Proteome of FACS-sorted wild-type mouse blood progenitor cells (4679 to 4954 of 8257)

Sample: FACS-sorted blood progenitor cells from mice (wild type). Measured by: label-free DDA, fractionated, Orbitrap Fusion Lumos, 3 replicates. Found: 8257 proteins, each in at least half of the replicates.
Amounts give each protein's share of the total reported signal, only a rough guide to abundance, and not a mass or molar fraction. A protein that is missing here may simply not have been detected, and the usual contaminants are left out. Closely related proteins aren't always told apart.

4679. Hmg20b (SWI/SNF-related matrix-associated actin-dependent regulator of chromatin subfamily E member 1-related); 13 ppm
4680. Chmp3 (Charged multivesicular body protein 3); 13 ppm
4681. Fbxo30 (F-box only protein 30); 13 ppm
4682. Tet3 (Methylcytosine dioxygenase TET3); 13 ppm
4683. Aar2 (Protein AAR2 homolog); 13 ppm
4684. Washc1 (WASH complex subunit 1); 13 ppm
4685. Dnajb12 (DnaJ homolog subfamily B member 12); 13 ppm
4686. Ttf1 (Transcription termination factor 1); 13 ppm
4687. Ebp (3-beta-hydroxysteroid-Delta(8),Delta(7)-isomerase); 13 ppm
4688. Cmc2 (COX assembly mitochondrial protein 2 homolog); 13 ppm
4689. Q8K039 (Uncharacterized protein KIAA1143 homolog); 13 ppm
4690. Akt1s1 (Proline-rich AKT1 substrate 1); 13 ppm
4691. Eef1akmt2 (EEF1A lysine methyltransferase 2); 13 ppm
4692. Gtf3a (Transcription factor IIIA); 13 ppm
4693. Znf740 (Zinc finger protein 740); 13 ppm
4694. Mtg1 (Mitochondrial ribosome-associated GTPase 1); 13 ppm
4695. Hspbap1 (HSPB1-associated protein 1); 13 ppm
4696. Msl1 (Male-specific lethal 1 homolog); 13 ppm
4697. Tbc1d22a (TBC1 domain family member 22A); 13 ppm
4698. Rc3h1 (Roquin-1); 13 ppm
4699. Cfap20 (Cilia- and flagella-associated protein 20); 13 ppm
4700. Gmnn (Geminin); 13 ppm
4701. Amfr (E3 ubiquitin-protein ligase AMFR); 13 ppm
4702. Ptpmt1 (Phosphatidylglycerophosphatase and protein-tyrosine phosphatase 1); 13 ppm
4703. Nat2 (Arylamine N-acetyltransferase 2); 13 ppm
4704. Rint1 (RAD50-interacting protein 1); 13 ppm
4705. Itgb3 (Integrin beta-3); 13 ppm
4706. Chuk (Inhibitor of nuclear factor kappa-B kinase subunit alpha); 13 ppm
4707. Cmip (C-Maf-inducing protein); 13 ppm
4708. Fhl1 (Four and a half LIM domains protein 1); 13 ppm
4709. Rdh13 (Retinol dehydrogenase 13); 13 ppm
4710. Pcbd2 (4a-hydroxytetrahydrobiopterin dehydratase); 13 ppm
4711. Asf1b (Histone chaperone ASF1B); 13 ppm
4712. Isca1 (Iron-sulfur cluster assembly 1 homolog, mitochondrial); 12 ppm
4713. Rfk (Riboflavin kinase); 12 ppm
4714. Bag4 (BAG family molecular chaperone regulator 4); 12 ppm
4715. Zbtb14 (Zinc finger and BTB domain-containing protein 14); 12 ppm
4716. Dnajc17 (DnaJ homolog subfamily C member 17); 12 ppm
4717. Wbp2 (WW domain-binding protein 2); 12 ppm
4718. Rps6ka2 (Ribosomal protein S6 kinase alpha-2); 12 ppm
4719. Hook1 (Protein Hook homolog 1); 12 ppm
4720. Tada3 (Transcriptional adapter 3); 12 ppm
4721. Mtmr6 (Phosphatidylinositol-3,5-bisphosphate 3-phosphatase MTMR6); 12 ppm
4722. Brd9 (Bromodomain-containing protein 9); 12 ppm
4723. Gigyf1 (GRB10-interacting GYF protein 1); 12 ppm
4724. Nr2c2 (Nuclear receptor subfamily 2 group C member 2); 12 ppm
4725. Smyd3 (Histone-lysine N-methyltransferase SMYD3); 12 ppm
4726. Fads2 (Acyl-CoA 6-desaturase); 12 ppm
4727. Zfp407 (Zinc finger protein 407); 12 ppm
4728. L2hgdh (L-2-hydroxyglutarate dehydrogenase, mitochondrial); 12 ppm
4729. Tubgcp4 (Gamma-tubulin complex component 4); 12 ppm
4730. Nsmce3 (Non-structural maintenance of chromosomes element 3 homolog); 12 ppm
4731. Rad1 (Cell cycle checkpoint protein RAD1); 12 ppm
4732. Lyst (Lysosomal-trafficking regulator); 12 ppm
4733. Lsm1 (U6 snRNA-associated Sm-like protein LSm1); 12 ppm
4734. Cfap298 (Cilia- and flagella-associated protein 298); 12 ppm
4735. Adat1 (tRNA-specific adenosine deaminase 1); 12 ppm
4736. Mmgt1 (ER membrane protein complex subunit 5); 12 ppm
4737. Mrpl48 (Large ribosomal subunit protein mL48); 12 ppm
4738. Rnf10 (E3 ubiquitin-protein ligase RNF10); 12 ppm
4739. Ifi211 (Interferon-activable protein 211); 12 ppm
4740. Itgav (Integrin alpha-V); 12 ppm
4741. Tubb3 (Tubulin beta-3 chain); 12 ppm
4742. Coq8b (Atypical kinase COQ8B, mitochondrial); 12 ppm
4743. Phf23 (PHD finger protein 23); 12 ppm
4744. Bsdc1 (BSD domain-containing protein 1); 12 ppm
4745. Golph3l (Golgi phosphoprotein 3-like); 12 ppm
4746. Macrod1 (ADP-ribose glycohydrolase MACROD1); 12 ppm
4747. Rfx1 (MHC class II regulatory factor RFX1); 12 ppm
4748. Dpp8 (Dipeptidyl peptidase 8); 12 ppm
4749. Zdhhc13 (Palmitoyltransferase ZDHHC13); 12 ppm
4750. Iba57 (Iron-sulfur cluster assembly factor IBA57, mitochondrial); 12 ppm
4751. Gnpda2 (Glucosamine-6-phosphate deaminase 2); 12 ppm
4752. Dnajc1 (DnaJ homolog subfamily C member 1); 12 ppm
4753. Wdr59 (GATOR2 complex protein WDR59); 12 ppm
4754. Fastkd5 (FAST kinase domain-containing protein 5, mitochondrial); 12 ppm
4755. Zhx2 (Zinc fingers and homeoboxes protein 2); 12 ppm
4756. Mau2 (MAU2 chromatid cohesion factor homolog); 12 ppm
4757. Cnnm3 (Metal transporter CNNM3); 12 ppm
4758. Ptprcap (Protein tyrosine phosphatase receptor type C-associated protein); 12 ppm
4759. Fahd2a (Oxaloacetate tautomerase Fahd2a, mitochondrial); 12 ppm
4760. Pwwp3a (PWWP domain-containing DNA repair factor 3A); 12 ppm
4761. Serpinh1 (Serpin H1); 12 ppm
4762. Dhx40 (Probable ATP-dependent RNA helicase DHX40); 12 ppm
4763. Tbck (TBC domain-containing protein kinase-like protein); 12 ppm
4764. Aldh5a1 (Succinate-semialdehyde dehydrogenase, mitochondrial); 12 ppm
4765. Kif1a (Kinesin-like protein KIF1A); 12 ppm
4766. Tex2 (Testis-expressed protein 2); 12 ppm
4767. Tent4b (Terminal nucleotidyltransferase 4B); 12 ppm
4768. Dvl2 (Segment polarity protein dishevelled homolog DVL-2); 12 ppm
4769. Aplf (Aprataxin and PNK-like factor); 12 ppm
4770. Epg5 (Ectopic P granules protein 5 homolog); 12 ppm
4771. Ube2r2 (Ubiquitin-conjugating enzyme E2 R2); 12 ppm
4772. Borcs7 (BLOC-1-related complex subunit 7); 12 ppm
4773. Abhd14b (Putative protein-lysine deacylase ABHD14B); 12 ppm
4774. Myo7a (Unconventional myosin-VIIa); 12 ppm
4775. Rbms1 (RNA-binding motif, single-stranded-interacting protein 1); 12 ppm
4776. Spag5 (Sperm-associated antigen 5); 12 ppm
4777. Lipt2 (Octanoyl-[acyl-carrier-protein]:protein N-octanoyltransferase LIPT2, mitochondrial); 12 ppm
4778. Spdl1 (Protein Spindly); 12 ppm
4779. Rab38 (Ras-related protein Rab-38); 12 ppm
4780. Nrde2 (Nuclear exosome regulator NRDE2); 12 ppm
4781. Cep128 (Centrosomal protein of 128 kDa); 12 ppm
4782. Mafg (Transcription factor MafG); 12 ppm
4783. Muc13 (Mucin-13); 12 ppm
4784. Dalrd3 (DALR anticodon-binding domain-containing protein 3); 12 ppm
4785. Sclt1 (Sodium channel and clathrin linker 1); 12 ppm
4786. Lamc1 (Laminin subunit gamma-1); 12 ppm
4787. Rcc1l (RCC1-like G exchanging factor-like protein); 12 ppm
4788. Tap2 (Antigen peptide transporter 2); 12 ppm
4789. Taok2 (Serine/threonine-protein kinase TAO2); 12 ppm
4790. Trps1 (Zinc finger transcription factor Trps1); 12 ppm
4791. Fcgr3 (Fc gamma receptor III); 12 ppm
4792. Rab11fip1 (Rab11 family-interacting protein 1); 12 ppm
4793. Pole4 (DNA polymerase epsilon subunit 4); 12 ppm
4794. C2cd3 (C2 domain-containing protein 3); 12 ppm
4795. Icam1 (Intercellular adhesion molecule 1); 12 ppm
4796. Trappc5 (Trafficking protein particle complex subunit 5); 12 ppm
4797. Hycc1 (Hyccin); 12 ppm
4798. Eef1a2 (Elongation factor 1-alpha 2); 12 ppm
4799. Selenoo (Protein adenylyltransferase SelO, mitochondrial); 12 ppm
4800. Sh2d3c (SH2 domain-containing protein 3C); 12 ppm
4801. Thap11 (THAP domain-containing protein 11); 12 ppm
4802. Pibf1 (Progesterone immunomodulatory binding factor 1); 12 ppm
4803. Fam133b (Protein FAM133B); 12 ppm
4804. Als2 (Alsin); 12 ppm
4805. Itga2b (Integrin alpha-IIb); 12 ppm
4806. Ier3ip1 (Immediate early response 3-interacting protein 1); 12 ppm
4807. Tuba8 (Tubulin alpha-8 chain); 12 ppm
4808. Trmt10a (tRNA methyltransferase 10 homolog A); 12 ppm
4809. Nmnat3 (Nicotinamide/nicotinic acid mononucleotide adenylyltransferase 3); 12 ppm
4810. Hikeshi (Protein Hikeshi); 12 ppm
4811. Lcmt2 (tRNA wybutosine-synthesizing protein 4); 12 ppm
4812. Mtus1 (Microtubule-associated tumor suppressor 1 homolog); 12 ppm
4813. Spats2 (Spermatogenesis-associated serine-rich protein 2); 12 ppm
4814. Zbtb8os (Protein archease); 12 ppm
4815. Zfpl1 (Zinc finger protein-like 1); 12 ppm
4816. Capn7 (Calpain-7); 12 ppm
4817. Mcl1 (Induced myeloid leukemia cell differentiation protein Mcl-1 homolog); 12 ppm
4818. Arl6ip4 (ADP-ribosylation factor-like protein 6-interacting protein 4); 12 ppm
4819. Pon3 (Serum paraoxonase/lactonase 3); 12 ppm
4820. Gmeb2 (Glucocorticoid modulatory element-binding protein 2); 12 ppm
4821. Phaf1 (Phagosome assembly factor 1); 12 ppm
4822. Tada1 (Transcriptional adapter 1); 12 ppm
4823. Ube2f (NEDD8-conjugating enzyme UBE2F); 12 ppm
4824. Mcrs1 (Microspherule protein 1); 12 ppm
4825. Sun1 (SUN domain-containing protein 1); 12 ppm
4826. Yif1b (Protein YIF1B); 12 ppm
4827. Pcif1 (mRNA (2'-O-methyladenosine-N(6)-)-methyltransferase); 11 ppm
4828. Taf6l (TAF6-like RNA polymerase II p300/CBP-associated factor-associated factor 65 kDa subunit 6L); 11 ppm
4829. Zfand6 (AN1-type zinc finger protein 6); 11 ppm
4830. Etnk1 (Ethanolamine kinase 1); 11 ppm
4831. Parp8 (Protein mono-ADP-ribosyltransferase PARP8); 11 ppm
4832. Med28 (Mediator of RNA polymerase II transcription subunit 28); 11 ppm
4833. Nde1 (Nuclear distribution protein nudE homolog 1); 11 ppm
4834. Dock1 (Dedicator of cytokinesis protein 1); 11 ppm
4835. Tipin (TIMELESS-interacting protein); 11 ppm
4836. Ccs (Copper chaperone for superoxide dismutase); 11 ppm
4837. Casp8ap2 (CASP8-associated protein 2); 11 ppm
4838. Cask (Peripheral plasma membrane protein CASK); 11 ppm
4839. Lyplal1 (Lysophospholipase-like protein 1); 11 ppm
4840. Cep162 (Centrosomal protein of 162 kDa); 11 ppm
4841. Ramac (RNA guanine-N7 methyltransferase activating subunit); 11 ppm
4842. Psmb9 (Proteasome subunit beta type-9); 11 ppm
4843. Kif3b (Kinesin-like protein KIF3B); 11 ppm
4844. Ifih1 (Interferon-induced helicase C domain-containing protein 1); 11 ppm
4845. Cenpq (Centromere protein Q); 11 ppm
4846. Pex39 (Peroxisomal biogenesis factor 39); 11 ppm
4847. Zbtb1 (Zinc finger and BTB domain-containing protein 1); 11 ppm
4848. Gpbp1 (Vasculin); 11 ppm
4849. Dhdh (Trans-1,2-dihydrobenzene-1,2-diol dehydrogenase); 11 ppm
4850. Dhx35 (Probable ATP-dependent RNA helicase DHX35); 11 ppm
4851. Ercc1 (DNA excision repair protein ERCC-1); 11 ppm
4852. Thap12 (52 kDa repressor of the inhibitor of the protein kinase); 11 ppm
4853. Sinhcaf (SIN3-HDAC complex-associated factor); 11 ppm
4854. Haus8 (HAUS augmin-like complex subunit 8); 11 ppm
4855. Rwdd4 (RWD domain-containing protein 4); 11 ppm
4856. Hook2 (Protein Hook homolog 2); 11 ppm
4857. Hps6 (BLOC-2 complex member HPS6); 11 ppm
4858. Commd5 (COMM domain-containing protein 5); 11 ppm
4859. Secisbp2l (Selenocysteine insertion sequence-binding protein 2-like); 11 ppm
4860. Dnase2 (Deoxyribonuclease-2-alpha); 11 ppm
4861. Emc3 (ER membrane protein complex subunit 3); 11 ppm
4862. Nfam1 (NFAT activation molecule 1); 11 ppm
4863. Avl9 (Late secretory pathway protein AVL9 homolog); 11 ppm
4864. Smad3 (Mothers against decapentaplegic homolog 3); 11 ppm
4865. Kyat1 (Kynurenine--oxoglutarate transaminase 1); 11 ppm
4866. Agap3 (Arf-GAP with GTPase, ANK repeat and PH domain-containing protein 3); 11 ppm
4867. Gcc1 (GRIP and coiled-coil domain-containing protein 1); 11 ppm
4868. 3110040N11Rik (UPF0235 protein C15orf40 homolog); 11 ppm
4869. Ctsl (Procathepsin L); 11 ppm
4870. Meis1 (Homeobox protein Meis1); 11 ppm
4871. Trip4 (Activating signal cointegrator 1); 11 ppm
4872. Xpo6 (Exportin-6); 11 ppm
4873. Ap4e1 (AP-4 complex subunit epsilon-1); 11 ppm
4874. gag (Gag protein); 11 ppm
4875. Mto1 (5-taurinomethyluridine-[tRNA] synthase subunit MTO1, mitochondrial); 11 ppm
4876. Pex7 (Peroxisomal targeting signal 2 receptor); 11 ppm
4877. Nfkb2 (Nuclear factor NF-kappa-B p100 subunit); 11 ppm
4878. Haus2 (HAUS augmin-like complex subunit 2); 11 ppm
4879. Pdxp (Chronophin); 11 ppm
4880. Fahd1 (Oxaloacetate tautomerase FAHD1, mitochondrial); 11 ppm
4881. Ano6 (Anoctamin-6); 11 ppm
4882. Hcfc2 (Host cell factor 2); 11 ppm
4883. Vps13b (Intermembrane lipid transfer protein VPS13B); 11 ppm
4884. Wdr53 (WD repeat-containing protein 53); 11 ppm
4885. Mrpl17 (Large ribosomal subunit protein bL17m); 11 ppm
4886. Znf146 (Zinc finger protein OZF); 11 ppm
4887. Znf652 (Zinc finger protein 652); 11 ppm
4888. Sos1 (Son of sevenless homolog 1); 11 ppm
4889. Tmsb15l (Thymosin beta 15b like); 11 ppm
4890. Yrdc (Threonylcarbamoyl-AMP synthase); 11 ppm
4891. Erlec1 (Endoplasmic reticulum lectin 1); 11 ppm
4892. Mmtag2 (Multiple myeloma tumor-associated protein 2 homolog); 11 ppm
4893. Cutc (Copper homeostasis protein cutC homolog); 11 ppm
4894. Rchy1 (RING finger and CHY zinc finger domain-containing protein 1); 11 ppm
4895. Slbp (Histone RNA hairpin-binding protein); 11 ppm
4896. Txnl4b (Thioredoxin-like protein 4B); 11 ppm
4897. Rnpc3 (RNA-binding region-containing protein 3); 11 ppm
4898. Maco1 (Macoilin); 11 ppm
4899. Timm21 (Mitochondrial import inner membrane translocase subunit Tim21); 11 ppm
4900. Mtmr9 (Myotubularin-related protein 9); 11 ppm
4901. Cd82 (CD82 antigen); 11 ppm
4902. Acbd6 (Acyl-CoA-binding domain-containing protein 6); 11 ppm
4903. Lmo2 (Rhombotin-2); 11 ppm
4904. Sccpdh (Saccharopine dehydrogenase-like oxidoreductase); 11 ppm
4905. Fem1b (Protein fem-1 homolog B); 11 ppm
4906. Aamdc (Mth938 domain-containing protein); 11 ppm
4907. Fhod1 (FH1/FH2 domain-containing protein 1); 11 ppm
4908. Mrm3 (rRNA methyltransferase 3, mitochondrial); 11 ppm
4909. Mettl6 (tRNA N(3)-cytidine methyltransferase METTL6); 11 ppm
4910. Zc4h2 (Zinc finger C4H2 domain-containing protein); 11 ppm
4911. Stard7 (StAR-related lipid transfer protein 7, mitochondrial); 11 ppm
4912. Tstd2 (Thiosulfate sulfurtransferase/rhodanese-like domain-containing protein 2); 11 ppm
4913. Slc37a1 (Glucose-6-phosphate exchanger SLC37A1); 11 ppm
4914. Vps37c (Vacuolar protein sorting-associated protein 37C); 11 ppm
4915. Ina (Alpha-internexin); 11 ppm
4916. Fkbp11 (Peptidyl-prolyl cis-trans isomerase FKBP11); 11 ppm
4917. Lpcat1 (Lysophosphatidylcholine acyltransferase 1); 11 ppm
4918. Ccdc90b (Coiled-coil domain-containing protein 90B, mitochondrial); 11 ppm
4919. Ahcyl2 (Putative adenosylhomocysteinase 3); 11 ppm
4920. Myd88 (Myeloid differentiation primary response protein MyD88); 11 ppm
4921. Gypc (Glycophorin-C); 11 ppm
4922. Mysm1 (Deubiquitinase MYSM1); 11 ppm
4923. Rbm15b (Putative RNA-binding protein 15B); 11 ppm
4924. Abi3 (ABI gene family member 3); 11 ppm
4925. Fads1 (Acyl-CoA (8-3)-desaturase); 11 ppm
4926. Mrps18a (Large ribosomal subunit protein mL66); 11 ppm
4927. Tmt1a (Methyltransferase like 7A1); 11 ppm
4928. Hspa1b/Hspa1a (Heat shock 70 kDa protein 1B); 11 ppm
4929. Snx30 (Sorting nexin-30); 11 ppm
4930. Lrch1 (Leucine-rich repeat and calponin homology domain-containing protein 1); 11 ppm
4931. Slc12a2 (Solute carrier family 12 member 2); 11 ppm
4932. Tbc1d1 (TBC1 domain family member 1); 11 ppm
4933. Zscan21 (Zinc finger and SCAN domain-containing protein 21); 11 ppm
4934. Thtpa (Thiamine-triphosphatase); 11 ppm
4935. Med10 (Mediator of RNA polymerase II transcription subunit 10); 11 ppm
4936. Ing4 (Inhibitor of growth protein 4); 11 ppm
4937. Bicra (BRD4-interacting chromatin-remodeling complex-associated protein); 11 ppm
4938. Sirt7 (NAD-dependent protein deacetylase sirtuin-7); 11 ppm
4939. Atg2a (Autophagy-related protein 2 homolog A); 11 ppm
4940. Stim2 (Stromal interaction molecule 2); 11 ppm
4941. Gpatch11 (G patch domain-containing protein 11); 11 ppm
4942. Cic (Protein capicua homolog); 11 ppm
4943. Optn (Optineurin); 11 ppm
4944. Lyrm4 (LYR motif-containing protein 4); 11 ppm
4945. Cep152 (Centrosomal protein of 152 kDa); 11 ppm
4946. Limk2 (LIM domain kinase 2); 11 ppm
4947. Nck2 (Cytoplasmic protein NCK2); 11 ppm
4948. Utp23 (rRNA-processing protein UTP23 homolog); 11 ppm
4949. Kif7 (Kinesin-like protein KIF7); 11 ppm
4950. Polrmt (DNA-directed RNA polymerase, mitochondrial); 11 ppm
4951. Mns1 (Meiosis-specific nuclear structural protein 1); 11 ppm
4952. Ighg1 (Ig gamma-1 chain C region secreted form); 11 ppm
4953. Cd180 (CD180 antigen); 11 ppm
4954. Esco2 (N-acetyltransferase ESCO2); 11 ppm